# TUBB2B – Tubulin beta chain in Macaca mulatta [I0FPV7]

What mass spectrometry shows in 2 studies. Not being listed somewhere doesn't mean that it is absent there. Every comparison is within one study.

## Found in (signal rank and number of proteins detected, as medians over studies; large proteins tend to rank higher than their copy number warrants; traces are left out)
- entorhinal cortex | no. 4 of 1300 (1 study)
- primary visual cortex | no. 7 of 1200 (1 study)
- dorsolateral prefrontal cortex | no. 7 of 1100 (1 study)
- thymus | no. 57 of 6800 (1 study)
- hippocampus | no. 59 of 5800 (1 study)
- hypothalamus | no. 66 of 6100 (1 study)
- superior temporal gyrus | no. 76 of 6000 (1 study)
- frontal pole | no. 80 of 6000 (1 study)
- spleen | no. 99 of 6400 (1 study)
- lung | no. 120 of 6200 (1 study)
- aortic arch | no. 110 of 4800 (1 study)
- fallopian tube | no. 130 of 6400 (1 study)
- uterus | no. 120 of 4800 (1 study)
- cecum | no. 140 of 6500 (1 study)
- thyroid gland | no. 140 of 5000 (1 study)
- duodenum | no. 160 of 5900 (1 study)
- pituitary gland | no. 180 of 7200 (1 study)
- skin of back | no. 160 of 5300 (1 study)
- carotid artery | no. 150 of 4500 (1 study)
- stomach | no. 200 of 6600 (1 study)
- ovary | no. 170 of 4400 (1 study)
- femoral artery | no. 150 of 3500 (1 study)
- ileocecum | no. 210 of 5300 (1 study)
- adrenal gland | no. 360 of 7100 (1 study)
- kidney | no. 390 of 5900 (1 study)
- heart | no. 420 of 3300 (1 study)
- liver | no. 520 of 4900 (1 study)
- pancreas | no. 660 of 5300 (1 study)